Bordetella pertussis hfq deletion mutant versus wild type under iron limitation [1-286 of 572]

Wild-type B. pertussis Tohama I and an isogenic hfq deletion mutant were both grown in Steiner-Scholte medium without added iron, which mimics the iron starvation the bacterium faces in the host. Hfq is an RNA-binding chaperone that helps small regulatory RNAs control mRNA translation and stability, and many bacteria rely on it to adapt to iron scarcity.

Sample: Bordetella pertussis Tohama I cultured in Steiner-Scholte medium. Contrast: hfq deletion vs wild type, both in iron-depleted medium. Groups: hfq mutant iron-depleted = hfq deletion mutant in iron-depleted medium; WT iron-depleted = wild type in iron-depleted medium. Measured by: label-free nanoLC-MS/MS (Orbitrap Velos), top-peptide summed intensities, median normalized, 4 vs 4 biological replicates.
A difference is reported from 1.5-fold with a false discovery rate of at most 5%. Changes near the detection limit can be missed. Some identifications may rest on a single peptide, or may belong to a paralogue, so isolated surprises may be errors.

Of 1213 proteins tested, 318 were higher and 254 lower in “hfq mutant iron-depleted” than in “WT iron-depleted”.

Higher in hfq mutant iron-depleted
- BP2759 – Beta-ketoadipyl-CoA thiolase | 110x, q=1e-06
- BP1358 – Exported protein | 59x, q=0.0001
- BP0665 – Thymidine diphosphoglucose 4,6-dehydratase | 47x, q=4e-07
- holB – DNA polymerase III, delta' subunit | 35x, q=9e-06
- BP3058 – SAM-dependent methyltransferase | 33x, q=3e-07
- BP0634 – Probable acyl-CoA dehydrogenase | 29x, q=0.002
- dnaE – DNA polymerase III subunit alpha | 29x, q=5e-07
- BP3131 – Oxygenase | 25x, q=0.0008
- murA – UDP-N-acetylglucosamine 1-carboxyvinyltransferase | 25x, q=1e-05
- BP3117 – Restriction endonuclease | 21x, q=1e-05
- BP2093 – Enoyl-CoA hydratase/isomerase-like protein | 18x, q=9e-05
- coaE – Dephospho-CoA kinase | 17x, q=3e-07
- BP3867 – Exported protein | 16x, q=0.002
- fadD – Long-chain-fatty-acid--CoA ligase | 15x, q=1e-05
- hisE – Phosphoribosyl-ATP pyrophosphatase | 13x, q=4e-06
- BP3577 – ABC transporter ATP-binding protein | 13x, q=7e-05
- metH – Methionine synthase | 12x, q=3e-05
- nuoF – NADH-quinone oxidoreductase subunit F | 11x, q=3e-07
- BP0663 – Uncharacterized protein | 10x, q=1e-05
- BP2225 – Phospholipase | 9.8x, q=0.0001
- hscB – Co-chaperone protein HscB homolog | 9.3x, q=7e-06
- ptsI – Phosphoenolpyruvate-protein phosphotransferase | 8.8x, q=0.0007
- BP1532 – Amino acid-binding periplasmic protein | 8.4x, q=0.0003
- mrdA – Peptidoglycan D,D-transpeptidase MrdA | 8x, q=0.004
- rpe – Ribulose-phosphate 3-epimerase | 7.8x, q=4e-07
- BP0964 – 3-methylmercaptopropionyl-CoA dehydrogenase | 7.5x, q=0.0001
- BP2298 – Aminobutyrate aminotransferase | 7.5x, q=0.03
- BP3568 – Exported protein | 7.2x, q=2e-05
- alcR – Transcriptional regulator | 7x, q=0.03
- BP2057 – Quaternary amine transport ATP-binding protein | 7x, q=0.004
- coaD – Phosphopantetheine adenylyltransferase | 6.9x, q=2e-05
- pntaA – NAD(P) transhydrogenase subunit alpha part 1 | 6.9x, q=9e-06
- BP1292 – Exported protein | 6.4x, q=0.005
- ptlC – Type IV secretion system protein PtlC | 6.3x, q=0.01
- BP0664 – Exported protein | 6.2x, q=2e-05
- BP1948 – Branched-chain amino acid-binding protein | 6.1x, q=0.0003
- BP0596 – TRAP transporter small permease protein | 5.8x, q=0.003
- fpr – Ferredoxin--NADP reductase | 5.8x, q=0.0001
- BP1900 – Exported protein | 5.7x, q=2e-05
- BP0659 – Probable zinc-binding dehydrogenase | 5.6x, q=0.001
- pdhA – Pyruvate dehydrogenase E1 component, alpha subunit | 5.5x, q=0.0005
- smoM – Periplasmic solute-binding protein | 5.2x, q=2e-05
- BP0356 – GntR-family transcription regulator | 5.2x, q=6e-06
- cyoB – Ubiquinol oxidase polypeptide I | 5.1x, q=0.003
- BP0992 – histidine kinase | 5x, q=0.006
- BP3328 – Aminoglycoside phosphotransferase domain-containing protein | 4.9x, q=4e-07
- rnr – Ribonuclease R | 4.8x, q=6e-05
- BP2231 – Exported protein | 4.7x, q=0.02
- pyrD – Dihydroorotate dehydrogenase (quinone) | 4.7x, q=3e-06
- BP2219 – Cell surface protein | 4.6x, q=0.008
- rimP – Ribosome maturation factor RimP | 4.6x, q=7e-06
- BP1359 – Mandelate racemase | 4.3x, q=0.004
- BP2755 – Exported protein | 4.3x, q=0.0005
- BP2936 – Exported protein | 4.2x, q=0.02
- BP3438 – IclR family transcriptional regulator | 4.1x, q=2e-05
- BP1738 – UPF0337 protein BP1738 | 4x, q=0.003
- BP0721 – Probable aminotransferase | 3.8x, q=0.0006
- mmsB – 3-hydroxyisobutyrate dehydrogenase | 3.8x, q=0.0005
- parE – DNA topoisomerase 4 subunit B | 3.8x, q=6e-07
- petB – Cytochrome b | 3.8x, q=0.02
- BP0240 – Histidinol-phosphatase | 3.8x, q=0.0002
- BP3521 – Membrane protein | 3.7x, q=0.02
- parC – DNA topoisomerase 4 subunit A | 3.7x, q=1e-05
- BP2317 – Ribonuclease G | 3.6x, q=8e-05
- glnQ – Glutamine transport ATP-binding protein | 3.6x, q=0.0004
- gcvP – Glycine dehydrogenase (decarboxylating) | 3.6x, q=0.008
- BP0813 – Probable short-chain dehydrogenase | 3.5x, q=0.0002
- msrP – Protein-methionine-sulfoxide reductase catalytic subunit MsrP | 3.5x, q=0.0006
- ptxC – Pertussis toxin subunit 3 | 3.5x, q=9e-05
- BP0301 – ABC transporter substrate binding protein | 3.4x, q=2e-05
- BP1355 – Probable LacI-family transcriptional regulator | 3.3x, q=6e-05

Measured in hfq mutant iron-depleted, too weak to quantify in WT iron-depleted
- BP3037 – DM2 domain-containing protein | 4/4 replicates
- BP0641 – Exported protein | 4/4 replicates
- brpL – RNA polymerase sigma factor | 4/4 replicates
- rpsR – Small ribosomal subunit protein bS18 | 4/4 replicates
- rpsJ – Small ribosomal subunit protein uS10 | 4/4 replicates
- BP1477 – LysR family transcriptional regulator | 4/4 replicates
- BP0606 – Rhodanese domain-containing protein | 4/4 replicates
- rsfS – Ribosomal silencing factor RsfS | 4/4 replicates
- ampD – 1,6-anhydro-N-acetylmuramyl-L-alanine amidase AmpD | 4/4 replicates
- BP2352 – Periplasmic substrate-binding transport protein | 4/4 replicates
- BP3667 – GntR family regulatory proteins | 4/4 replicates
- glnB – Nitrogen regulatory protein | 4/4 replicates
- BP3322 – Binding-protein-dependent transport protein | 4/4 replicates
- hisF – Imidazole glycerol phosphate synthase subunit HisF | 4/4 replicates
- BP0697 – Lipopolysaccharide export system ATP-binding protein LptB | 4/4 replicates
- paaK – Phenylacetate-coenzyme A ligase | 4/4 replicates
- BP2418 – ABC transport protein, substrate-binding component | 4/4 replicates
- BP3759 – Mce related protein | 4/4 replicates
- nuoM – NADH-ubiquinone oxidoreductase, chain M | 4/4 replicates
- plsY – Glycerol-3-phosphate acyltransferase | 4/4 replicates
- folD1 – Bifunctional protein FolD 1 | 4/4 replicates
- paaG – Probable enoyl-CoA hydratase | 4/4 replicates
- BP0708 – Membrane protein | 4/4 replicates
- BP2751 – Membrane protein | 4/4 replicates
- BP3075 – DUF484 family protein | 4/4 replicates
- trpF – N-(5'-phosphoribosyl)anthranilate isomerase | 4/4 replicates
- era – GTPase Era | 4/4 replicates
- BP1238 – Glutathione-S-transferase | 4/4 replicates
- ptlH – Type IV secretion system protein PtlH | 4/4 replicates
- BP0612 – Exported protein | 4/4 replicates
- BP1413 – SPOR domain-containing protein | 4/4 replicates
- BP0937 – Phage-related protein | 4/4 replicates
- BP1715 – Permease | 4/4 replicates
- prpC – Citrate synthase | 4/4 replicates
- BP3498 – Decarboxylase | 4/4 replicates
- BP0725 – Probable ABC transporter, permease protein | 4/4 replicates
- BP2403 – Electron transfer flavoprotein-ubiquinone oxidoreductase | 4/4 replicates
- cydA – Cytochrome D ubiquinol oxidase subunit I | 4/4 replicates
- BP3088 – Exported protein | 4/4 replicates
- BP3320 – Cysteine dioxygenase | 4/4 replicates
- BP2500 – Thioredoxin | 4/4 replicates
- mobA – Molybdenum cofactor guanylyltransferase | 4/4 replicates
- BP2271 – Regulatory lipoprotein | 4/4 replicates
- BP2141 – Exported protein | 4/4 replicates
- BP0726 – Probable ABC transporter, periplasmic binding protein | 4/4 replicates
- BP2873 – Exported protein | 4/4 replicates
- ftsY – Signal recognition particle receptor FtsY | 4/4 replicates
- ectA – L-2,4-diaminobutyric acid acetyltransferase | 4/4 replicates
- BP1257 – Membrane protein | 4/4 replicates
- scpA – Segregation and condensation protein A | 4/4 replicates
- grxC – Glutaredoxin | 4/4 replicates
- uvrA – UvrABC system protein A | 4/4 replicates
- BP3659 – Glutathione S-transferase | 4/4 replicates
- BP1864 – Exported protein | 4/4 replicates
- BP2416 – LysR-family transcriptional regulator | 4/4 replicates
- BP0075 – Probable glutathione S-transferase | 4/4 replicates
- BP1202 – TetR-family transcriptional regulator | 4/4 replicates
- BP0101B – Alpha/beta hydrolase | 4/4 replicates
- BP2813 – Inositol-1-monophosphatase | 4/4 replicates
- BP2110 – Exodeoxyribonuclease III | 4/4 replicates
- alcD – Ferric siderophore reductase C-terminal domain-containing protein | 4/4 replicates
- BP0386 – Thioredoxin | 4/4 replicates
- ihfB – Integration host factor subunit beta | 4/4 replicates
- BP1010 – Acetyltransferase | 4/4 replicates
- BP3350 – Two component response regulator | 4/4 replicates
- BP0334 – Exported protein | 4/4 replicates
- BP2066 – Exported protein | 4/4 replicates
- BP1907 – Exported protein | 4/4 replicates
- BP0735 – Exported protein | 4/4 replicates
- BP3390 – Phage repressor protein | 4/4 replicates
- BP1903 – Membrane protein | 4/4 replicates
- BP0901 – Oxidoreductase | 4/4 replicates

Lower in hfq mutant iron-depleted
- BP2073 – PNPLA domain-containing protein | 140x, q=2e-10
- thrB – Homoserine kinase | 27x, q=2e-07
- birA – biotin--[biotin carboxyl-carrier protein] ligase | 22x, q=4e-07
- nrdR – Transcriptional repressor NrdR | 18x, q=3e-07
- BP3238 – Glycosyl transferase | 17x, q=0.001
- BP2644 – Glycerol-3-phosphate dehydrogenase | 15x, q=5e-06
- pheT – Phenylalanine--tRNA ligase beta subunit | 15x, q=1e-06
- clpA – ATP-dependent clp protease ATP-binding | 9.7x, q=1e-06
- BP1211 – Exported protein | 7.5x, q=0.006
- BP0178 – Lipoprotein | 6.9x, q=4e-05
- BP0727 – Probable transcriptional regulator | 6.9x, q=2e-05
- BP2446 – Large ribosomal RNA subunit accumulation protein YceD | 6.5x, q=1e-05
- BP3522 – Membrane protein | 6.4x, q=0.005
- BP2062 – Malonyl-CoA decarboxylase | 6.3x, q=0.001
- rplX – Large ribosomal subunit protein uL24 | 6x, q=4e-05
- BP3693 – LysR family regulatoy protein | 5.6x, q=0.0002
- secB – Protein-export protein SecB | 5.6x, q=0.0004
- BP3136 – Sulfatase | 5.4x, q=9e-05
- pheS – Phenylalanine--tRNA ligase alpha subunit | 5x, q=3e-07
- lysS – Lysine--tRNA ligase | 4.9x, q=0.002
- cya – Bifunctional hemolysin/adenylate cyclase | 4.6x, q=0.002
- plsX – Phosphate acyltransferase | 4.4x, q=0.002
- BP0701 – Arabinose-5-phosphate isomerase | 4.3x, q=0.0001
- BP3732 – Exported protein | 4.2x, q=0.001
- ribH – 6,7-dimethyl-8-ribityllumazine synthase | 3.9x, q=0.0006
- BP2948 – Riboflavin biosynthesis protein RibD | 3.9x, q=1e-05
- BP2452 – UPF0246 protein BP2452 | 3.8x, q=9e-06
- BP1587 – YicC family protein | 3.7x, q=7e-06
- BP0793 – Lipoprotein | 3.6x, q=2e-05
- BP0558 – Amino acid-binding periplasmic protein | 3.3x, q=2e-05
- BP3159 – Extracellular solute-binding protein | 3.2x, q=0.01
- gcvT – Aminomethyltransferase | 3.2x, q=0.003
- amn – AMP nucleosidase | 3.1x, q=0.003
- BP1946 – MarR-family transcriptional regulator | 3.1x, q=0.01
- cpoB – Cell division coordinator CpoB | 3.1x, q=0.001
- BP2454 – Oxidoreductase | 3.1x, q=3e-05
- metK – S-adenosylmethionine synthase | 2.9x, q=0.0003
- BP3003 – Membrane protein | 2.8x, q=0.006
- hisZ – ATP phosphoribosyltransferase regulatory subunit | 2.7x, q=0.0003
- rbfA – Ribosome-binding factor A | 2.7x, q=0.0001
- corC – Magnesium and cobalt efflux protein CorC | 2.7x, q=4e-05
- dsbA – Thiol:disulfide interchange protein DsbA | 2.6x, q=0.001
- dksA – RNA polymerase-binding transcription factor DksA | 2.6x, q=2e-05
- nspC – Carboxynorspermidine/carboxyspermidine decarboxylase | 2.6x, q=0.002
- BP2213 – GatB/YqeY domain-containing protein | 2.6x, q=4e-05
- atpH – ATP synthase subunit delta | 2.6x, q=0.0008
- purC – Phosphoribosylaminoimidazole-succinocarboxamide synthase | 2.5x, q=1e-05
- BP1091 – Probable two-component response regulator | 2.5x, q=0.01
- BP1758 – Probable fatty acid desaturase | 2.5x, q=0.01
- BP2789 – 4-hydroxythreonine-4-phosphate dehydrogenase | 2.5x, q=0.004
- gcvH – Glycine cleavage system H protein | 2.5x, q=0.002
- BP2750 – Lipoprotein | 2.5x, q=0.003
- typA – Large ribosomal subunit assembly factor BipA | 2.4x, q=0.0001
- lon – Lon protease | 2.4x, q=3e-05
- BP2889 – C'cytochrome | 2.4x, q=0.007
- BP2017 – Haloacid-type dehydrogenase | 2.4x, q=0.02
- tatB – Sec-independent protein translocase protein TatB | 2.4x, q=0.0003
- BP0870 – Exported protein | 2.3x, q=0.0005
- BP2493 – ATP-binding protein | 2.3x, q=0.001
- BP3862 – Extracellular solute-binding protein | 2.3x, q=0.01
- BP2338 – Phosphate-specific transport system accessory protein PhoU homolog | 2.3x, q=0.0003
- cbpA – Curved DNA-binding protein | 2.3x, q=0.03
- hflX – GTPase HflX | 2.2x, q=0.03
- BP2471 – Replication-associated recombination protein A | 2.2x, q=0.0006
- ftsE – Cell division ATP-binding protein FtsE | 2.2x, q=0.0005
- groES – Co-chaperonin GroES | 2.2x, q=0.005
- BP3052 – Gamma-glutamyltranspeptidase | 2.2x, q=0.003
- BP0824 – Azurin | 2.2x, q=0.003
- hslO – 33 kDa chaperonin | 2.2x, q=0.0005
- acpP – Acyl carrier protein | 2.2x, q=0.01
- valS – Valine--tRNA ligase | 2.1x, q=8e-05

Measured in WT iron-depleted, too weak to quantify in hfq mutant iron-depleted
- grpE – Protein GrpE | 4/4 replicates
- wbpO – Polysaccharide biosynthesis protein | 4/4 replicates
- tatA – Sec-independent protein translocase protein TatA | 4/4 replicates
- BP1192 – Exported protein | 4/4 replicates
- hfq – RNA-binding protein Hfq | 4/4 replicates
- lolA – Outer-membrane lipoprotein carrier protein | 4/4 replicates
- BP0217 – 3-hydroxybutyryl-CoA dehydrogenase | 4/4 replicates
- BP1550 – Nucleoid-associated protein BP1550 | 4/4 replicates
- iscU – Iron-sulfur cluster assembly scaffold protein IscU | 4/4 replicates
- pssA – CDP-diacylglycerol--serine O-phosphatidyltransferase | 4/4 replicates
- BP0208 – Oxidoreductase | 4/4 replicates
- BP0718 – Carboxyvinyl-carboxyphosphonate phosphorylmutase | 4/4 replicates
- rpsM – Small ribosomal subunit protein uS13 | 4/4 replicates
- BP3048 – Uncharacterized protein | 4/4 replicates
- BP1443 – Coenzyme Q-binding protein COQ10 START domain-containing protein | 4/4 replicates
- BP0680 – Glutaredoxin | 4/4 replicates
- BP0617 – TetR-family transcriptional regulator | 4/4 replicates
- lptE – LPS-assembly lipoprotein LptE | 4/4 replicates
- BP0104 – UPF0250 protein BP0104 | 4/4 replicates
- BP1036 – Aldo/keto reductase | 4/4 replicates
- BP1298 – Lipoate--protein ligase | 4/4 replicates
- BP0876 – Lipoprotein | 4/4 replicates
- rpsN – Small ribosomal subunit protein uS14 | 4/4 replicates
- BP1307 – thioredoxin-dependent peroxiredoxin | 4/4 replicates
- BP3776 – MttA/Hcf106 family protein | 4/4 replicates
- BP1016 – Exported protein | 4/4 replicates
- BP2810 – Hydrolase | 4/4 replicates
- BP1056 – Membrane protein | 4/4 replicates
- BP0667 – AsnC-family transcriptional regulator | 4/4 replicates
- BP1059 – DUF3318 domain-containing protein | 4/4 replicates
- gpsA – Glycerol-3-phosphate dehydrogenase [NAD(P)+] | 4/4 replicates
- BP0516 – Lipoprotein | 4/4 replicates
- rpiA – Ribose-5-phosphate isomerase A | 4/4 replicates
- rlmJ – Ribosomal RNA large subunit methyltransferase J | 4/4 replicates
- BP1127 – Cell division protein ZapE | 4/4 replicates
- BP0988 – Exported protein | 4/4 replicates
- ilvB – Acetolactate synthase large subunit | 4/4 replicates
- BP2344 – Arsenate reductase | 4/4 replicates
- BP2886 – Lipoprotein | 4/4 replicates
- BP0189 – Uncharacterized protein | 4/4 replicates
- BP2714 – Lipoprotein | 4/4 replicates
- BP2502 – Uncharacterized protein | 4/4 replicates
- BP2934 – Two component system response regulator | 4/4 replicates
- pncB – Nicotinate phosphoribosyltransferase | 4/4 replicates
- BP0521 – UPF0339 protein BP0521 | 4/4 replicates
- BP1556 – YrdC-like domain-containing protein | 4/4 replicates
- BP3445 – NUDIX hydrolase | 4/4 replicates
- amiC – N-acetylmuramoyl-L-alanine amidase AmiC | 4/4 replicates
- BP1194 – GDP-mannose pyrophosphatase | 4/4 replicates
- BP0233 – GntR family transcriptional regulator | 4/4 replicates
- BP2959 – Integral membrane protein | 4/4 replicates
- BP1058 – Membrane protein | 4/4 replicates
- BP1699 – Haloacid dehalogenase-like hydrolase | 4/4 replicates
- BP1723 – Exported protein | 4/4 replicates
- BP1766 – Exported protein | 4/4 replicates
- BP1590 – Probable transcriptional regulator | 4/4 replicates
- BP0547 – Cytokinin riboside 5'-monophosphate phosphoribohydrolase | 4/4 replicates
- BP0060 – Type II toxin-antitoxin system HipA family toxin | 4/4 replicates
- BP3308 – Acyl-CoA dehydrogenase | 4/4 replicates
- BP2326 – Polysaccharide deacetylase | 4/4 replicates
- dsbC – Probable thiol:disulfide interchange protein DsbC | 4/4 replicates
- ispH – 4-hydroxy-3-methylbut-2-enyl diphosphate reductase | 4/4 replicates
- livG – High-affinity branched-chain amino acid transport, ATP-binding protein | 4/4 replicates
- BP1299 – Acetyltransferase | 4/4 replicates
- hemE – Uroporphyrinogen decarboxylase | 4/4 replicates
- fabD – Malonyl CoA-acyl carrier protein transacylase | 4/4 replicates
- xseA – Exodeoxyribonuclease 7 large subunit | 4/4 replicates
- BP3658 – Deoxyguanosinetriphosphate triphosphohydrolase-like protein | 4/4 replicates
- BP2765 – Biopolymer transport protein | 4/4 replicates
- BP3605 – Phytanoyl-CoA dioxygenase | 4/4 replicates
- BP1223 – Membrane protein | 4/4 replicates
- BP1849 – Uncharacterized protein | 4/4 replicates

Hfq was detected only in the wild type. The bifunctional adenylate cyclase toxin CyaA is lower in the mutant, and the iron-sulfur cluster scaffold IscU was detected only in the wild type. The mutant is one deletion strain, so some changes may reflect the strain background.